== TG 16:0_18:1_16:0 ==

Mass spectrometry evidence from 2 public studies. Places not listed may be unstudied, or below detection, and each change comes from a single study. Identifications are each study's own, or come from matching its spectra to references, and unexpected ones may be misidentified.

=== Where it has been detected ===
- feces (Homo sapiens)  1 study
- lung (Mus musculus)  1 study
- lung (Mus musculus with Mycobacterium tuberculosis)  1 study